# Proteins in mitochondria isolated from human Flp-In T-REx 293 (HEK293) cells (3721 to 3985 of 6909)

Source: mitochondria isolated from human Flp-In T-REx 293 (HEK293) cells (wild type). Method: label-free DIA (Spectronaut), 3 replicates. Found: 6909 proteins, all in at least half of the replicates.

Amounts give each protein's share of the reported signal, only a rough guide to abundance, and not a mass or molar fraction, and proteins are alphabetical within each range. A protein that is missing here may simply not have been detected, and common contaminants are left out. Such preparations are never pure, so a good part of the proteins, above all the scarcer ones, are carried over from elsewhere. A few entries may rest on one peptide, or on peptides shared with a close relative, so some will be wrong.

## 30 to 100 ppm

| symbol | name | known location |
| --- | --- | --- |
| ACP6 | Lysophosphatidic acid phosphatase type 6 | mitochondrion |
| AKR1A1 | Aldo-keto reductase family 1 member A1 | cytoplasm and cytosol |
| AMOTL1 | Angiomotin-like protein 1 | cell junction and tight junction |
| ANTKMT | Adenine nucleotide translocase lysine N-methyltransferase | mitochondrion |
| ARHGAP22 | Rho GTPase-activating protein 22 | cytoplasm and nucleus |
| ARL10 | ADP-ribosylation factor-like protein 10 |  |
| ARRB2 | Beta-arrestin-2 | cytoplasm and nucleus |
| ATPSCKMT | ATP synthase subunit C lysine N-methyltransferase | mitochondrion |
| BTAF1 | TATA-binding protein-associated factor 172 | nucleus |
| BTN3A2 | Butyrophilin subfamily 3 member A2 | cell membrane |
| C11orf98 | Uncharacterized protein C11orf98 |  |
| C1orf43 | Protein C1orf43 | membrane and Golgi |
| C2CD2L | Phospholipid transfer protein C2CD2L | endoplasmic reticulum and cell membrane |
| CA2 | Carbonic anhydrase 2 | cytoplasm and cell membrane |
| CARM1 | Histone-arginine methyltransferase CARM1 | nucleus and cytoplasm |
| CBS | Cystathionine beta-synthase | cytoplasm and nucleus |
| CD2BP2 | CD2 antigen cytoplasmic tail-binding protein 2 | cytoplasm and nucleus |
| CHAF1B | Chromatin assembly factor 1 subunit B | nucleus and cytoplasm |
| CHTF18 | Chromosome transmission fidelity protein 18 homolog | nucleus |
| CLCN7 | H(+)/Cl(-) exchange transporter 7 | lysosome |
| COIL | Coilin | nucleus and cajal body |
| CRELD1 | Protein disulfide isomerase CRELD1 | membrane |
| CSNK1D | Casein kinase I isoform delta | cytoplasm and nucleus |
| CUTC | Copper homeostasis protein cutC homolog | cytoplasm and nucleus |
| DDI2 | Protein DDI1 homolog 2 | cytoplasm and cytosol |
| DDX18 | ATP-dependent RNA helicase DDX18 | nucleus and nucleolus |
| DDX47 | Probable ATP-dependent RNA helicase DDX47 | nucleus and nucleolus |
| DMTN | Dematin | cytoplasm and cytosol |
| EIF4ENIF1 | Eukaryotic translation initiation factor 4E transporter | cytoplasm and p-body |
| EML4 | Echinoderm microtubule-associated protein-like 4 | cytoplasm and cytoskeleton |
| EPHB1 | Ephrin type-B receptor 1 | cell membrane and early endosome membrane |
| FAAH | Fatty-acid amide hydrolase 1 | endomembrane system and cytoplasm |
| FNDC10 | Fibronectin type III domain-containing protein 10 | membrane |
| FREM2 | FRAS1-related extracellular matrix protein 2 | cell membrane |
| GALC | Galactocerebrosidase | lysosome |
| GALK1 | Galactokinase |  |
| GBF1 | Golgi-specific brefeldin A-resistance guanine nucleotide exchange factor 1 | Golgi and endoplasmic reticulum |
| GDAP2 | Ganglioside-induced differentiation-associated protein 2 |  |
| GGT7 | Glutathione hydrolase 7 | membrane |
| GMFB | Glia maturation factor beta |  |
| GOSR2 | Golgi SNAP receptor complex member 2 | Golgi and endoplasmic reticulum |
| GPSM1 | G-protein-signaling modulator 1 | cytoplasm and cytosol |
| HBS1L | HBS1-like protein | cytoplasm |
| HSD17B11 | Estradiol 17-beta-dehydrogenase 11 | endoplasmic reticulum and lipid droplet |
| HSPA12A | Heat shock 70 kDa protein 12A | cytoplasm and nucleus |
| INPP5K | Inositol polyphosphate 5-phosphatase K | endoplasmic reticulum and cytoplasm |
| IRF2BP2 | Interferon regulatory factor 2-binding protein 2 | cytoplasm and nucleus |
| JAG2 | Protein jagged-2 | membrane |
| JOSD1 | Josephin-1 | cell membrane and cytoplasm |
| KCTD15 | BTB/POZ domain-containing protein KCTD15 | nucleus |
| KIF14 | Kinesin-like protein KIF14 | nucleus and cytoplasm |
| LRCH1 | Leucine-rich repeat and calponin homology domain-containing protein 1 | cytoplasm |
| LRCH3 | DISP complex protein LRCH3 | cytoplasm |
| LRWD1 | Leucine-rich repeat and WD repeat-containing protein 1 | nucleus and chromosome |
| LUZP1 | Leucine zipper protein 1 | cytoplasm and cytoskeleton |
| LZTR1 | Leucine-zipper-like transcriptional regulator 1 | endomembrane system and recycling endosome |
| MANEA | Glycoprotein endo-alpha-1,2-mannosidase | Golgi |
| MAP2K3 | Dual specificity mitogen-activated protein kinase kinase 3 |  |
| MAPK3 | Mitogen-activated protein kinase 3 | cytoplasm and nucleus |
| MCM2 | DNA replication licensing factor MCM2 | nucleus and chromosome |
| METAP2 | Methionine aminopeptidase 2 | cytoplasm |
| METTL8 | tRNA N(3)-cytidine methyltransferase METTL8, mitochondrial | mitochondrion |
| MFAP1 | Microfibrillar-associated protein 1 | nucleus |
| MFSD5 | Molybdate-anion transporter | cell membrane |
| MINK1 | Misshapen-like kinase 1 | cytoplasm and postsynaptic density |
| MORC2 | ATPase MORC2 | nucleus and cytoplasm |
| MPV17L2 | Mpv17-like protein 2 | membrane and mitochondrion |
| MSRB3 | Methionine-R-sulfoxide reductase B3 | endoplasmic reticulum and mitochondrion |
| MTMR1 | Phosphatidylinositol-3-phosphate phosphatase MTMR1 | cell membrane and cytoplasm |
| NBAS | NBAS subunit of NRZ tethering complex | cytoplasm and endoplasmic reticulum |
| NCAPG | Condensin complex subunit 3 | nucleus and cytoplasm |
| NCKAP5L | Nck-associated protein 5-like | cytoplasm and cytoskeleton |
| NIN | Ninein | cytoplasm and cytoskeleton |
| NISCH | Nischarin | cell membrane and cytoplasm |
| NOC4L | Nucleolar complex protein 4 homolog | nucleus and nucleolus |
| NPDC1 | Neural proliferation differentiation and control protein 1 | membrane |
| NUS1 | Dehydrodolichyl diphosphate synthase complex subunit NUS1 | endoplasmic reticulum |
| OSGEPL1 | tRNA N6-adenosine threonylcarbamoyltransferase, mitochondrial | mitochondrion |
| PCBD2 | Pterin-4-alpha-carbinolamine dehydratase 2 |  |
| PIK3CA | Phosphatidylinositol 4,5-bisphosphate 3-kinase catalytic subunit alpha isoform |  |
| PIP4K2A | Phosphatidylinositol 5-phosphate 4-kinase type-2 alpha | cell membrane and nucleus |
| PLK1 | Serine/threonine-protein kinase PLK1 | nucleus and chromosome |
| PPDPF | Pancreatic progenitor cell differentiation and proliferation factor |  |
| PPP1R9A | Neurabin-1 | cytoplasm and cytoskeleton |
| PRKAG1 | 5'-AMP-activated protein kinase subunit gamma-1 |  |
| PRPF38B | Pre-mRNA-splicing factor 38B | nucleus |
| PSMC5 | 26S proteasome regulatory subunit 8 | cytoplasm and nucleus |
| RAB36 | Ras-related protein Rab-36 | Golgi |
| RABEP2 | Rab GTPase-binding effector protein 2 | cytoplasm and early endosome |
| RNF114 | E3 ubiquitin-protein ligase RNF114 | cytoplasm and nucleus |
| RNPEP | Aminopeptidase B | secreted |
| ROR1 | Inactive tyrosine-protein kinase transmembrane receptor ROR1 | membrane and cell projection |
| RSAD1 | Radical S-adenosyl methionine domain-containing protein 1, mitochondrial | mitochondrion |
| RTF2 | Replication termination factor 2 | chromosome |
| SCAP | Sterol regulatory element-binding protein cleavage-activating protein | endoplasmic reticulum and Golgi |
| SKIC2 | Superkiller complex protein 2 | nucleus and cytoplasm |
| SLC25A25 | Mitochondrial adenyl nucleotide antiporter SLC25A25 | mitochondrion |
| SLC25A30 | Kidney mitochondrial carrier protein 1 | mitochondrion |
| SMARCA4 | SWI/SNF-related matrix-associated actin-dependent regulator of chromatin subfamily A member 4 | nucleus |
| SNCA | Alpha-synuclein | cytoplasm and membrane |
| SPINT1 | Kunitz-type protease inhibitor 1 | secreted and cytoplasm |
| SRBD1 | S1 RNA-binding domain-containing protein 1 |  |
| SRP54 | Signal recognition particle subunit SRP54 | nucleus and cytoplasm |
| ST7 | Suppressor of tumorigenicity 7 protein | membrane |
| SULF2 | Extracellular sulfatase Sulf-2 | endoplasmic reticulum and Golgi |
| SYVN1 | E3 ubiquitin-protein ligase synoviolin | endoplasmic reticulum |
| TACC3 | Transforming acidic coiled-coil-containing protein 3 | cytoplasm and cytoskeleton |
| TBL3 | Transducin beta-like protein 3 | nucleus and nucleolus |
| TMCC3 | Transmembrane and coiled-coil domain protein 3 | endoplasmic reticulum |
| TMCO3 | Transmembrane and coiled-coil domain-containing protein 3 | membrane |
| TMEM129 | E3 ubiquitin-protein ligase TM129 | endoplasmic reticulum |
| TMEM50B | Transmembrane protein 50B | endoplasmic reticulum and Golgi |
| TPST2 | Protein-tyrosine sulfotransferase 2 | Golgi |
| TTC9C | Tetratricopeptide repeat protein 9C |  |
| UBQLN4 | Ubiquilin-4 | nucleus and cytoplasm |
| UBTF | Nucleolar transcription factor 1 | nucleus and nucleolus |
| UGCG | Ceramide glucosyltransferase | Golgi |
| UNC119 | Protein unc-119 homolog A | cytoplasm and cytoskeleton |
| UNC5B | Netrin receptor UNC5B | cell membrane and membrane raft |
| VEGFA | Vascular endothelial growth factor A, long form | cytoplasm and nucleus |
| VIPAS39 | Spermatogenesis-defective protein 39 homolog | cytoplasm and cytoplasmic vesicle |
| VPS50 | Syndetin | recycling endosome and membrane |
| WASHC1/WASH3P/WASH2P | WASH complex subunit 1 | early endosome membrane and recycling endosome membrane |
| ZFR | Zinc finger RNA-binding protein | nucleus and cytoplasm |

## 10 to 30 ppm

| symbol | protein name | known location |
| --- | --- | --- |
| ABHD6 | Monoacylglycerol lipase ABHD6 | late endosome membrane and lysosome |
| ADGRL1 | Adhesion G protein-coupled receptor L1 | cell membrane and cell projection |
| ADH5 | Alcohol dehydrogenase class-3 | cytoplasm |
| ALG2 | Alpha-1,3/1,6-mannosyltransferase ALG2 | endoplasmic reticulum |
| ANO5 | Anoctamin-5 | endoplasmic reticulum and cell membrane |
| ANP32E | Acidic leucine-rich nuclear phosphoprotein 32 family member E | cytoplasm and nucleus |
| APLP2 | Amyloid beta precursor like protein 2 | cell membrane and nucleus |
| ARHGAP12 | Rho GTPase-activating protein 12 |  |
| BICD2 | Protein bicaudal D homolog 2 | Golgi and cytoplasm |
| BLVRB | Flavin reductase (NADPH) | cytoplasm |
| BTBD2 | BTB/POZ domain-containing protein 2 | cytoplasm |
| C1orf115 | Required for drug-induced death protein 1 | membrane |
| C3orf33 | Protein C3orf33 | membrane and secreted |
| CACHD1 | VWFA and cache domain-containing protein 1 | membrane |
| CAPN2 | Calpain-2 catalytic subunit | cytoplasm and cell membrane |
| CCDC22 | Coiled-coil domain-containing protein 22 | endosome and cytoplasm |
| CCDC90B | Coiled-coil domain-containing protein 90B, mitochondrial | mitochondrion |
| CEP20 | Centrosomal protein 20 | cytoplasm and cytoskeleton |
| CHMP7 | Charged multivesicular body protein 7 | cytoplasm and nucleus |
| CISD3 | CDGSH iron-sulfur domain-containing protein 3, mitochondrial | mitochondrion |
| CLASP1 | CLIP-associating protein 1 | cytoplasm and cytoskeleton |
| CNDP2 | Cytosolic non-specific dipeptidase | cytoplasm |
| COCH | Cochlin | secreted and extracellular space |
| COMMD3 | COMM domain-containing protein 3 | cytoplasm and nucleus |
| COPS5 | COP9 signalosome complex subunit 5 | cytoplasm and cytosol |
| COPS6 | COP9 signalosome complex subunit 6 | nucleus and cytoplasm |
| COPS7A | COP9 signalosome complex subunit 7a | cytoplasm and nucleus |
| CSTF3 | Cleavage stimulation factor subunit 3 | nucleus |
| CYP2S1 | Cytochrome P450 2S1 | endoplasmic reticulum and microsome membrane |
| DAAM1 | Disheveled-associated activator of morphogenesis 1 | cytoplasm and cytoskeleton |
| DCDC2 | Doublecortin domain-containing protein 2 | cell projection and cilium |
| DCUN1D3 | DCN1-like protein 3 | cell membrane and cytoplasm |
| DDAH2 | Putative hydrolase DDAH2 | cytoplasm and mitochondrion |
| DHX16 | Pre-mRNA-splicing factor ATP-dependent RNA helicase DHX16 | nucleus and nucleoplasm |
| DIP2B | Disco-interacting protein 2 homolog B | cell projection and dendrite |
| DNAJC14 | DnaJ homolog subfamily C member 14 | endoplasmic reticulum |
| DNM1 | Dynamin-1 | cell membrane and membrane |
| DNPEP | Aspartyl aminopeptidase | cytoplasm |
| EGFL7 | Epidermal growth factor-like protein 7 | secreted and extracellular space |
| EXT2 | Exostosin-2 | Golgi and endoplasmic reticulum |
| FAM241A | Uncharacterized protein FAM241A | membrane |
| FCGRT | IgG receptor FcRn large subunit p51 | cell membrane and endosome membrane |
| FOXK1 | Forkhead box protein K1 | nucleus and cytoplasm |
| FRMD8 | FERM domain-containing protein 8 | cytoplasm and cytosol |
| FZD6 | Frizzled-6 | membrane and cell membrane |
| GALNT6 | Polypeptide N-acetylgalactosaminyltransferase 6 | Golgi |
| GEMIN2 | Gem-associated protein 2 | nucleus and gem |
| GEMIN6 | Gem-associated protein 6 | nucleus and nucleoplasm |
| GET4 | Golgi to ER traffic protein 4 homolog | cytoplasm and cytosol |
| GPHN | Gephyrin | postsynaptic cell membrane and cell membrane |
| HEBP2 | Heme-binding protein 2 | cytoplasm and mitochondrion |
| HUWE1 | E3 ubiquitin-protein ligase HUWE1 | cytoplasm and nucleus |
| ICAM5 | Intercellular adhesion molecule 5 | membrane |
| IPO7 | Importin-7 | cytoplasm and nucleus |
| ITPA | Inosine triphosphate pyrophosphatase | cytoplasm |
| KITLG | Kit ligand | cell membrane and cytoplasm |
| LANCL2 | LanC-like protein 2 | nucleus and cytoplasm |
| LYRM1 | LYR motif-containing protein 1 | nucleus |
| MAN2A2 | Alpha-mannosidase 2x | Golgi |
| MCEE | Methylmalonyl-CoA epimerase, mitochondrial | mitochondrion |
| MDC1 | Mediator of DNA damage checkpoint protein 1 | nucleus and chromosome |
| MELTF | Melanotransferrin | cell membrane |
| METAP1D | Methionine aminopeptidase 1D, mitochondrial | mitochondrion |
| METTL9 | Protein-L-histidine N-pros-methyltransferase | endoplasmic reticulum and mitochondrion |
| MGAT4B | Alpha-1,3-mannosyl-glycoprotein 4-beta-N-acetylglucosaminyltransferase B | Golgi |
| MNX1 | Motor neuron and pancreas homeobox protein 1 | nucleus |
| MPC1 | Mitochondrial pyruvate carrier 1 | mitochondrion |
| MPI | Mannose-6-phosphate isomerase | cytoplasm |
| NELL2 | Protein kinase C-binding protein NELL2 | secreted |
| NIFK | MKI67 FHA domain-interacting nucleolar phosphoprotein | nucleus and nucleolus |
| NIT1 | Deaminated glutathione amidase | mitochondrion and cytoplasm |
| NOP10 | H/ACA ribonucleoprotein complex subunit 3 | nucleus and nucleolus |
| OAF | Out at first protein homolog |  |
| PDSS2 | All trans-polyprenyl-diphosphate synthase PDSS2 | mitochondrion |
| PDZD8 | PDZ domain-containing protein 8 | endoplasmic reticulum |
| PES1 | Pescadillo homolog | nucleus and nucleolus |
| PEX1 | Peroxisomal ATPase PEX1 | cytoplasm and cytosol |
| PEX12 | Peroxisome assembly protein 12 | peroxisome |
| PFKM | ATP-dependent 6-phosphofructokinase, muscle type | cytoplasm |
| PIGG | GPI ethanolamine phosphate transferase 2, catalytic subunit | endoplasmic reticulum |
| PIH1D1 | PIH1 domain-containing protein 1 | nucleus |
| PLAUR | Urokinase plasminogen activator surface receptor | cell membrane and cell projection |
| PLCB1 | 1-phosphatidylinositol 4,5-bisphosphate phosphodiesterase beta-1 | nucleus and cytoplasm |
| PLCH1 | 1-phosphatidylinositol 4,5-bisphosphate phosphodiesterase eta-1 | cytoplasm and membrane |
| POLR3F | DNA-directed RNA polymerase III subunit RPC6 | nucleus |
| POP7 | Ribonuclease P protein subunit p20 | nucleus and nucleolus |
| PPFIBP1 | Liprin-beta-1 | cytoplasm and cell cortex |
| PRKACA | cAMP-dependent protein kinase catalytic subunit alpha | cytoplasm and cell membrane |
| PROSER2 | Proline and serine-rich protein 2 |  |
| PRPF31 | U4/U6 small nuclear ribonucleoprotein Prp31 | nucleus and cajal body |
| PSD3 | PH and SEC7 domain-containing protein 3 | cell membrane and cell projection |
| PSMD2 | 26S proteasome non-ATPase regulatory subunit 2 |  |
| PSME3 | Proteasome activator complex subunit 3 | nucleus and cytoplasm |
| PSPH | Phosphoserine phosphatase | cytoplasm and cytosol |
| PTP4A1 | Protein tyrosine phosphatase type IVA 1 | cell membrane and early endosome |
| PTPN9 | Tyrosine-protein phosphatase non-receptor type 9 | cytoplasm |
| PURB | Transcriptional regulator protein Pur-beta | nucleus |
| QDPR | Dihydropteridine reductase |  |
| RAB30 | Ras-related protein Rab-30 | membrane and Golgi |
| RELA | Transcription factor p65 | nucleus and cytoplasm |
| RFK | Riboflavin kinase | cytoplasm |
| ROBO1 | Roundabout homolog 1 | cell membrane and cell projection |
| RPAP3 | RNA polymerase II-associated protein 3 |  |
| RRP1B | Ribosomal RNA processing protein 1 homolog B | nucleus and nucleolus |
| RUFY1 | RUN and FYVE domain-containing protein 1 | early endosome membrane |
| SGCE | Epsilon-sarcoglycan | cell membrane and sarcolemma |
| SIRT5 | NAD-dependent protein deacylase sirtuin-5, mitochondrial | mitochondrion and cytoplasm |
| SKIC8 | Superkiller complex protein 8 | nucleus and cytoplasm |
| SLC38A10 | Solute carrier family 38 member 10 | membrane |
| SLC38A7 | Sodium-coupled neutral amino acid transporter 7 | lysosome and cell projection |
| SLC46A3 | Lysosomal proton-coupled steroid conjugate and bile acid symporter SLC46A3 | lysosome |
| SMARCB1 | SWI/SNF-related matrix-associated actin-dependent regulator of chromatin subfamily B member 1 | nucleus |
| SORBS1 | Sorbin and SH3 domain-containing protein 1 | cell junction and adherens junction |
| SV2A | Synaptic vesicle glycoprotein 2A | presynapse and cytoplasmic vesicle |
| TALDO1 | Transaldolase | nucleus and cytoplasm |
| TCTN3 | Tectonic-3 | membrane |
| TDRP | Testis development-related protein | nucleus and cytoplasm |
| TGFBR3 | Transforming growth factor beta receptor type 3 | cell membrane and secreted |
| THOC2 | THO complex subunit 2 | nucleus and cytoplasm |
| TLCD4 | TLC domain-containing protein 4 | membrane |
| TM7SF2 | Delta(14)-sterol reductase TM7SF2 | microsome membrane and endoplasmic reticulum |
| TMEM185B | Transmembrane protein 185B | membrane |
| TMT1B | Thiol S-methyltransferase TMT1B | endoplasmic reticulum and lipid droplet |
| TMUB2 | Transmembrane and ubiquitin-like domain-containing protein 2 | membrane |
| TRAF3 | TNF receptor-associated factor 3 | cytoplasm and endosome |
| TSPAN9 | Tetraspanin-9 | membrane |
| TUBGCP4 | Gamma-tubulin complex component 4 | cytoplasm and cytoskeleton |
| TXNRD1 | Thioredoxin reductase 1, cytoplasmic | cytoplasm and nucleus |
| TYK2 | Non-receptor tyrosine-protein kinase TYK2 |  |
| VPS33A | Vacuolar protein sorting-associated protein 33A | cytoplasmic vesicle and late endosome membrane |
| VPS33B | Vacuolar protein sorting-associated protein 33B | late endosome membrane and lysosome |
| VPS37B | Vacuolar protein sorting-associated protein 37B | late endosome membrane |
| WDFY1 | WD repeat and FYVE domain-containing protein 1 | early endosome |
| WDR37 | WD repeat-containing protein 37 | cytoplasm and nucleus |
| WNT5B | Protein Wnt-5b | secreted and extracellular space |
| WRAP73 | WD repeat-containing protein WRAP73 | cytoplasm and cytoskeleton |
| XPNPEP1 | Xaa-Pro aminopeptidase 1 | cytoplasm and cytosol |
| XRN1 | 5'-3' exoribonuclease 1 | cytoplasm |
| YTHDF3 | YTH domain-containing family protein 3 | cytoplasm and cytosol |
| ZFYVE16 | Zinc finger FYVE domain-containing protein 16 | cytoplasm and early endosome membrane |
| ZNRF2 | E3 ubiquitin-protein ligase ZNRF2 | endosome membrane and lysosome |